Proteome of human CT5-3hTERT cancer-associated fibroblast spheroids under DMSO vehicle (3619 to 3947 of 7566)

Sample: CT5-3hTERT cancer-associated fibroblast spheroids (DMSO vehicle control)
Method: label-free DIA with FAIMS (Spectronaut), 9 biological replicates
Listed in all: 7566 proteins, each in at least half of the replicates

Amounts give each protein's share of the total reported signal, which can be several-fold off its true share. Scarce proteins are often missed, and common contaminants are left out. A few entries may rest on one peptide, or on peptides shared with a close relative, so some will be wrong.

Rank,Gene,Description,Share (ppm)
3619,TFB2M,"Dimethyladenosine transferase 2, mitochondrial",18
3620,DHX38,Pre-mRNA-splicing factor ATP-dependent RNA helicase PRP16,18
3621,SLC38A7,Sodium-coupled neutral amino acid transporter 7,18
3622,ABR,Active breakpoint cluster region-related protein,18
3623,SNRPC,U1 small nuclear ribonucleoprotein C,18
3624,GOLGA7,Golgin subfamily A member 7,18
3625,JMJD6,Bifunctional arginine demethylase and lysyl-hydroxylase JMJD6,18
3626,DEGS1,Sphingolipid delta(4)-desaturase DES1,18
3627,MTMR9,Myotubularin-related protein 9,18
3628,MCM5,DNA replication licensing factor MCM5,17
3629,PRKAB2,5'-AMP-activated protein kinase subunit beta-2,17
3630,INTS9,Integrator complex subunit 9,17
3631,EPS8,Epidermal growth factor receptor kinase substrate 8,17
3632,LRSAM1,E3 ubiquitin-protein ligase LRSAM1,17
3633,MOB1A,MOB kinase activator 1A,17
3634,SLC6A15,Sodium-dependent neutral amino acid transporter B(0)AT2,17
3635,DFFA,DNA fragmentation factor subunit alpha,17
3636,COG7,Conserved oligomeric Golgi complex subunit 7,17
3637,DAG1,Dystroglycan 1,17
3638,PITPNC1,Cytoplasmic phosphatidylinositol transfer protein 1,17
3639,UCK2,Uridine-cytidine kinase 2,17
3640,INTS5,Integrator complex subunit 5,17
3641,MLLT1,Protein ENL,17
3642,COG3,Conserved oligomeric Golgi complex subunit 3,17
3643,BAIAP2,BAR/IMD domain-containing adapter protein 2,17
3644,EXOC6B,Exocyst complex component 6B,17
3645,UBR1,E3 ubiquitin-protein ligase UBR1,17
3646,WDR6,tRNA (34-2'-O)-methyltransferase regulator WDR6,17
3647,IFIT1,Antiviral innate immune response effector IFIT1,17
3648,WDR81,WD repeat-containing protein 81,17
3649,NIPBL,Nipped-B-like protein,17
3650,SLC66A3,Solute carrier family 66 member 3,17
3651,SH3BP4,SH3 domain-binding protein 4,17
3652,MTARC2,Mitochondrial amidoxime reducing component 2,17
3653,MRPL40,Large ribosomal subunit protein mL40,17
3654,THOC7,THO complex subunit 7,17
3655,ICAM1,Intercellular adhesion molecule 1,17
3656,MFAP1,Microfibrillar-associated protein 1,17
3657,NADK2,"NAD kinase 2, mitochondrial",17
3658,MRPL20,Large ribosomal subunit protein bL20m,17
3659,VRK2,Serine/threonine-protein kinase VRK2,17
3660,INTS10,Integrator complex subunit 10,17
3661,TLE3,Transducin-like enhancer protein 3,17
3662,RPP25L,Ribonuclease P protein subunit p25-like protein,17
3663,TMED8,Protein TMED8,17
3664,GSK3A,Glycogen synthase kinase-3 alpha,17
3665,IVNS1ABP,Influenza virus NS1A-binding protein,17
3666,VPS72,Vacuolar protein sorting-associated protein 72 homolog,17
3667,QNG1,Queuosine 5'-phosphate N-glycosylase/hydrolase,17
3668,DICER1,Endoribonuclease Dicer,17
3669,PCDHB8,Protocadherin beta-8,17
3670,ANKRD45,Ankyrin repeat domain-containing protein 45,17
3671,DNLZ,DNL-type zinc finger protein,17
3672,ERCC3,General transcription and DNA repair factor IIH helicase/translocase subunit XPB,17
3673,NAV2,Neuron navigator 2,17
3674,SAMD4B,Protein Smaug homolog 2,17
3675,UQCC2,Ubiquinol-cytochrome c reductase complex assembly factor 2,17
3676,MRPS10,Small ribosomal subunit protein uS10m,17
3677,CLTB,Clathrin light chain B,17
3678,CYGB,Cytoglobin,17
3679,TAOK2,Serine/threonine-protein kinase TAO2,17
3680,CDH6,Cadherin-6,17
3681,TMEM263,Transmembrane protein 263,17
3682,CEBPZ,CCAAT/enhancer-binding protein zeta,17
3683,ARMC6,Armadillo repeat-containing protein 6,17
3684,PIK3CA,"Phosphatidylinositol 4,5-bisphosphate 3-kinase catalytic subunit alpha isoform",17
3685,AHRR,Aryl hydrocarbon receptor repressor,17
3686,MFN1,Mitofusin-1,17
3687,EHBP1L1,EH domain-binding protein 1-like protein 1,17
3688,MT-CYB,Cytochrome b,17
3689,NT5DC2,5'-nucleotidase domain-containing protein 2,17
3690,PRP4K,Serine/threonine-protein kinase PRP4 homolog,17
3691,MEF2D,Myocyte-specific enhancer factor 2D,17
3692,FOXP1,Forkhead box protein P1,17
3693,MOXD1,DBH-like monooxygenase protein 1,17
3694,BCL7B,B-cell CLL/lymphoma 7 protein family member B,17
3695,AKAP13,A-kinase anchor protein 13,17
3696,MSH6,DNA mismatch repair protein Msh6,17
3697,MPP1,55 kDa erythrocyte membrane protein,17
3698,DNAAF10,Dynein axonemal assembly factor 10,17
3699,ARHGAP5,Rho GTPase-activating protein 5,17
3700,S100A8,Protein S100-A8,17
3701,EFR3A,Protein EFR3 homolog A,17
3702,GSTT2/GSTT2B,Glutathione S-transferase theta-2,17
3703,TSC2,Tuberin,17
3704,FARP2,"FERM, ARHGEF and pleckstrin domain-containing protein 2",17
3705,CCDC127,Coiled-coil domain-containing protein 127,17
3706,FAM162B,Protein FAM162B,17
3707,HJV,Hemojuvelin,17
3708,NECAP1,Adaptin ear-binding coat-associated protein 1,17
3709,MAGEC2,Melanoma-associated antigen C2,17
3710,PIEZO1,Piezo-type mechanosensitive ion channel component 1,17
3711,MCAT,"Malonyl-CoA-acyl carrier protein transacylase, mitochondrial",17
3712,FABP4,"Fatty acid-binding protein, adipocyte",17
3713,HMGN3,High mobility group nucleosome-binding domain-containing protein 3,17
3714,VPS51,Vacuolar protein sorting-associated protein 51 homolog,17
3715,GGA1,ADP-ribosylation factor-binding protein GGA1,17
3716,DNTTIP2,Deoxynucleotidyltransferase terminal-interacting protein 2,17
3717,MIDEAS,Mitotic deacetylase-associated SANT domain protein,16
3718,CNPY3,Protein canopy homolog 3,16
3719,SLC16A1,Monocarboxylate transporter 1,16
3720,RPP14,Ribonuclease P protein subunit p14,16
3721,WBP4,WW domain-binding protein 4,16
3722,TES,Testin,16
3723,CARMIL1,F-actin-uncapping protein LRRC16A,16
3724,PIP5K1A,Phosphatidylinositol 4-phosphate 5-kinase type-1 alpha,16
3725,TBC1D17,TBC1 domain family member 17,16
3726,CDC16,Cell division cycle protein 16 homolog,16
3727,RIPOR1,Rho family-interacting cell polarization regulator 1,16
3728,MRPL42,Large ribosomal subunit protein mL42,16
3729,MET,Hepatocyte growth factor receptor,16
3730,ESF1,ESF1 homolog,16
3731,SF3B4,Splicing factor 3B subunit 4,16
3732,METTL26,Methyltransferase-like 26,16
3733,PPP2R5E,Serine/threonine-protein phosphatase 2A 56 kDa regulatory subunit epsilon isoform,16
3734,ZFYVE16,Zinc finger FYVE domain-containing protein 16,16
3735,TRAPPC9,Trafficking protein particle complex subunit 9,16
3736,PACSIN3,Protein kinase C and casein kinase substrate in neurons protein 3,16
3737,KCMF1,E3 ubiquitin-protein ligase KCMF1,16
3738,KNTC1,Kinetochore-associated protein 1,16
3739,CCZ1B/CCZ1,Vacuolar fusion protein CCZ1 homolog B,16
3740,ATL1,Atlastin-1,16
3741,PIK3R1,Phosphatidylinositol 3-kinase regulatory subunit alpha,16
3742,STRN,Striatin,16
3743,PDGFRB,Platelet-derived growth factor receptor beta,16
3744,NDUFA5,NADH dehydrogenase [ubiquinone] 1 alpha subcomplex subunit 5,16
3745,ATP6AP2,Renin receptor,16
3746,SMC4,Structural maintenance of chromosomes protein 4,16
3747,MRPL30,Large ribosomal subunit protein uL30m,16
3748,MYLK,"Myosin light chain kinase, smooth muscle",16
3749,HEATR3,HEAT repeat-containing protein 3,16
3750,EPM2AIP1,EPM2A-interacting protein 1,16
3751,MEX3D,RNA-binding protein MEX3D,16
3752,IRF3,Interferon regulatory factor 3,16
3753,RTF1,RNA polymerase-associated protein RTF1 homolog,16
3754,SYNJ2,Synaptojanin-2,16
3755,RAMAC,RNA guanine-N7 methyltransferase activating subunit,16
3756,PPP6R1,Serine/threonine-protein phosphatase 6 regulatory subunit 1,16
3757,LOX,Protein-lysine 6-oxidase,16
3758,RFC5,Replication factor C subunit 5,16
3759,POLR2L,"DNA-directed RNA polymerases I, II, and III subunit RPABC5",16
3760,SPTLC1,Serine palmitoyltransferase 1,16
3761,ITCH,E3 ubiquitin-protein ligase Itchy homolog,16
3762,SLC2A13,Proton myo-inositol cotransporter,16
3763,MAOA,Amine oxidase [flavin-containing] A,16
3764,NMT2,Glycylpeptide N-tetradecanoyltransferase 2,16
3765,CD163,Scavenger receptor cysteine-rich type 1 protein M130,16
3766,DENND4A,C-myc promoter-binding protein,16
3767,SLC25A40,Mitochondrial glutathione transporter SLC25A40,16
3768,LSM7,U6 snRNA-associated Sm-like protein LSm7,16
3769,ADGRE5,Adhesion G protein-coupled receptor E5,16
3770,LNPK,Endoplasmic reticulum junction formation protein lunapark,16
3771,SDR39U1,Epimerase family protein SDR39U1,16
3772,LCMT1,Leucine carboxyl methyltransferase 1,16
3773,NGDN,Neuroguidin,16
3774,PPP1R8,Nuclear inhibitor of protein phosphatase 1,16
3775,PIK3R2,Phosphatidylinositol 3-kinase regulatory subunit beta,16
3776,RECK,Reversion-inducing cysteine-rich protein with Kazal motifs,16
3777,LETMD1,LETM1 domain-containing protein 1,16
3778,CMKLR1,Chemerin-like receptor 1,16
3779,LMBRD1,Lysosomal cobalamin transport escort protein LMBD1,16
3780,WDR74,WD repeat-containing protein 74,16
3781,ECD,Protein ecdysoneless homolog,16
3782,NOP9,Nucleolar protein 9,16
3783,NDUFB8,"NADH dehydrogenase [ubiquinone] 1 beta subcomplex subunit 8, mitochondrial",16
3784,TDP2,Tyrosyl-DNA phosphodiesterase 2,16
3785,POMGNT1,"Protein O-linked-mannose beta-1,2-N-acetylglucosaminyltransferase 1",16
3786,EPHA2,Ephrin type-A receptor 2,16
3787,EDEM3,ER degradation-enhancing alpha-mannosidase-like protein 3,16
3788,THG1L,Probable tRNA(His) guanylyltransferase,16
3789,MLKL,Mixed lineage kinase domain-like protein,16
3790,EXOSC4,Exosome complex component RRP41,16
3791,ARHGAP6,Rho GTPase-activating protein 6,16
3792,UBTD1,Ubiquitin domain-containing protein 1,16
3793,SLC4A7,Sodium bicarbonate cotransporter 3,16
3794,POLR2G,DNA-directed RNA polymerase II subunit RPB7,16
3795,PRRX2,Paired mesoderm homeobox protein 2,16
3796,EIF3K,Eukaryotic translation initiation factor 3 subunit K,16
3797,BCAM,Basal cell adhesion molecule,16
3798,NCBP3,Nuclear cap-binding protein subunit 3,16
3799,TRIM47,E3 ubiquitin-protein ligase TRIM47,16
3800,RASSF2,Ras association domain-containing protein 2,16
3801,NELFA,Negative elongation factor A,16
3802,CHD2,Chromodomain-helicase-DNA-binding protein 2,16
3803,ERAL1,"GTPase Era, mitochondrial",16
3804,AP4M1,AP-4 complex subunit mu-1,16
3805,YME1L1,ATP-dependent zinc metalloprotease YME1L1,16
3806,DCK,Deoxycytidine kinase,16
3807,MEAK7,MTOR-associated protein MEAK7,16
3808,APH1B,Gamma-secretase subunit APH-1B,16
3809,STBD1,Starch-binding domain-containing protein 1,16
3810,STX18,Syntaxin-18,16
3811,APOBEC3D,DNA dC->dU-editing enzyme APOBEC-3D,16
3812,DNAAF5,Dynein axonemal assembly factor 5,16
3813,SMARCD3,SWI/SNF-related matrix-associated actin-dependent regulator of chromatin subfamily D member 3,16
3814,FAM234A,Protein FAM234A,16
3815,DCTN5,Dynactin subunit 5,16
3816,MRPL33,Large ribosomal subunit protein bL33m,16
3817,PPP4R1,Serine/threonine-protein phosphatase 4 regulatory subunit 1,16
3818,RAB4A,Ras-related protein Rab-4A,16
3819,WDR45B,WD repeat domain phosphoinositide-interacting protein 3,16
3820,EIF1AX,"Eukaryotic translation initiation factor 1A, X-chromosomal",16
3821,COG8,Conserved oligomeric Golgi complex subunit 8,15
3822,CHM,Rab proteins geranylgeranyltransferase component A 1,15
3823,ARHGEF10,Rho guanine nucleotide exchange factor 10,15
3824,RAB29,Ras-related protein Rab-7L1,15
3825,SNX16,Sorting nexin-16,15
3826,ZDHHC20,Palmitoyltransferase ZDHHC20,15
3827,ATAD1,Outer mitochondrial transmembrane helix translocase,15
3828,FBXL19,F-box/LRR-repeat protein 19,15
3829,PPP3CB,Serine/threonine-protein phosphatase 2B catalytic subunit beta isoform,15
3830,PLPP1,Phospholipid phosphatase 1,15
3831,ACVR1,Activin receptor type-1,15
3832,TRIM4,E3 ubiquitin-protein ligase TRIM4,15
3833,UBE2L6,Ubiquitin/ISG15-conjugating enzyme E2 L6,15
3834,TBL3,Transducin beta-like protein 3,15
3835,WAPL,Wings apart-like protein homolog,15
3836,NUDT16,U8 snoRNA-decapping enzyme,15
3837,PISD,"Phosphatidylserine decarboxylase proenzyme, mitochondrial",15
3838,LRRFIP1,Leucine-rich repeat flightless-interacting protein 1,15
3839,PARD6B,Partitioning defective 6 homolog beta,15
3840,MICU2,"Calcium uptake protein 2, mitochondrial",15
3841,TMEM65,Transmembrane protein 65,15
3842,CCDC137,Coiled-coil domain-containing protein 137,15
3843,NCK1,SH2/SH3 adapter protein NCK1,15
3844,SMYD3,Histone-lysine N-methyltransferase SMYD3,15
3845,PPP1R11,E3 ubiquitin-protein ligase PPP1R11,15
3846,ATG5,Autophagy protein 5,15
3847,C1D,Nuclear nucleic acid-binding protein C1D,15
3848,GORASP1,Golgi reassembly-stacking protein 1,15
3849,CASP6,Caspase-6,15
3850,SVEP1,"Sushi, von Willebrand factor type A, EGF and pentraxin domain-containing protein 1",15
3851,ACTR1B,Beta-centractin,15
3852,TRMT1L,tRNA (guanine(27)-N(2))-dimethyltransferase,15
3853,ETNK1,Ethanolamine kinase 1,15
3854,TRAPPC2L,Trafficking protein particle complex subunit 2-like protein,15
3855,POLR3C,DNA-directed RNA polymerase III subunit RPC3,15
3856,GSDMA,Gasdermin-A,15
3857,PCBP3,Poly(rC)-binding protein 3,15
3858,GTF3C1,General transcription factor 3C polypeptide 1,15
3859,GLCE,D-glucuronyl C5-epimerase,15
3860,CEPT1,Choline/ethanolaminephosphotransferase 1,15
3861,BPGM,Bisphosphoglycerate mutase,15
3862,CORO2B,Coronin-2B,15
3863,PLEKHA5,Pleckstrin homology domain-containing family A member 5,15
3864,GOSR1,Golgi SNAP receptor complex member 1,15
3865,TXNDC9,Thioredoxin domain-containing protein 9,15
3866,PCYOX1L,Prenylcysteine oxidase 1-like,15
3867,TMEM63A,Mechanosensitive cation channel TMEM63A,15
3868,KSR1,Kinase suppressor of Ras 1,15
3869,TMSB10,Thymosin beta-10,15
3870,APOD,Apolipoprotein D,15
3871,PSMG1,Proteasome assembly chaperone 1,15
3872,MINK1,Misshapen-like kinase 1,15
3873,ARMC8,Armadillo repeat-containing protein 8,15
3874,CLPTM1L,Lipid scramblase CLPTM1L,15
3875,VPS53,Vacuolar protein sorting-associated protein 53 homolog,15
3876,ARHGAP18,Rho GTPase-activating protein 18,15
3877,CENPV,Centromere protein V,15
3878,MSRB3,Methionine-R-sulfoxide reductase B3,15
3879,NFIC,Nuclear factor 1 C-type,15
3880,MTX3,Metaxin-3,15
3881,SYVN1,E3 ubiquitin-protein ligase synoviolin,15
3882,EHBP1,EH domain-binding protein 1,15
3883,ISCA1,"Iron-sulfur cluster assembly 1 homolog, mitochondrial",15
3884,MB21D2,Nucleotidyltransferase MB21D2,15
3885,CNOT9,CCR4-NOT transcription complex subunit 9,15
3886,AVEN,Cell death regulator Aven,15
3887,NPEPL1,Probable aminopeptidase NPEPL1,15
3888,ME3,"NADP-dependent malic enzyme, mitochondrial",15
3889,TOMM20,Mitochondrial import receptor subunit TOM20 homolog,15
3890,CHSY1,Chondroitin sulfate synthase 1,15
3891,LPCAT2,Lysophosphatidylcholine acyltransferase 2,15
3892,STARD3,StAR-related lipid transfer protein 3,15
3893,TMEM35A,Novel acetylcholine receptor chaperone,15
3894,RBKS,Ribokinase,15
3895,ANAPC7,Anaphase-promoting complex subunit 7,15
3896,SYNGR1,Synaptogyrin-1,15
3897,OTUD4,OTU domain-containing protein 4,15
3898,NEO1,Neogenin,15
3899,B4GALT1,"Beta-1,4-galactosyltransferase 1",15
3900,STX8,Syntaxin-8,15
3901,STAM,Signal transducing adapter molecule 1,15
3902,CDKN1A,Cyclin-dependent kinase inhibitor 1,15
3903,PHKG2,"Phosphorylase b kinase gamma catalytic chain, liver/testis isoform",15
3904,TBCE,Tubulin-specific chaperone E,15
3905,RBM7,RNA-binding protein 7,15
3906,TMED3,Transmembrane emp24 domain-containing protein 3,15
3907,ARK2N,Protein ARK2N,15
3908,FSTL1,Follistatin-related protein 1,15
3909,RPRD2,Regulation of nuclear pre-mRNA domain-containing protein 2,15
3910,LPIN1,Phosphatidate phosphatase LPIN1,15
3911,TADA2A,Transcriptional adapter 2-alpha,15
3912,FIG4,Polyphosphoinositide phosphatase,15
3913,HERC2,E3 ubiquitin-protein ligase HERC2,15
3914,DEDD,Death effector domain-containing protein,15
3915,DIP2C,Disco-interacting protein 2 homolog C,15
3916,RTL8C,Retrotransposon Gag-like protein 8C,15
3917,TOR4A,Torsin-4A,15
3918,ACOX3,Peroxisomal acyl-coenzyme A oxidase 3,15
3919,GSDME,Gasdermin-E,15
3920,ELAPOR2,Endosome/lysosome-associated apoptosis and autophagy regulator family member 2,15
3921,SMAD3,Mothers against decapentaplegic homolog 3,15
3922,RBM34,RNA-binding protein 34,15
3923,ACYP2,Acylphosphatase-2,15
3924,PARP14,Protein mono-ADP-ribosyltransferase PARP14,15
3925,WRNIP1,ATPase WRNIP1,15
3926,IL1B,Interleukin-1 beta,15
3927,MINDY3,Ubiquitin carboxyl-terminal hydrolase MINDY-3,15
3928,RBCK1,RanBP-type and C3HC4-type zinc finger-containing protein 1,15
3929,MVK,Mevalonate kinase,15
3930,SLC35A4,SLC35A4 upstream open reading frame protein,15
3931,BICD1,Protein bicaudal D homolog 1,15
3932,HEXIM1,Protein HEXIM1,15
3933,TRMT5,tRNA (guanine(37)-N(1))-methyltransferase,15
3934,VPS36,Vacuolar protein-sorting-associated protein 36,15
3935,DDI2,Protein DDI1 homolog 2,15
3936,UTP11,Probable U3 small nucleolar RNA-associated protein 11,14
3937,CHST14,Carbohydrate sulfotransferase 14,14
3938,PRMT3,Protein arginine N-methyltransferase 3,14
3939,MAD2L1,Mitotic spindle assembly checkpoint protein MAD2A,14
3940,ATL2,Atlastin-2,14
3941,TRIM26,Tripartite motif-containing protein 26,14
3942,PCM1,Pericentriolar material 1 protein,14
3943,RCC1L,RCC1-like G exchanging factor-like protein,14
3944,FILIP1L,Filamin A-interacting protein 1-like,14
3945,MLST8,Target of rapamycin complex subunit LST8,14
3946,NACC1,Nucleus accumbens-associated protein 1,14
3947,PDZD11,PDZ domain-containing protein 11,14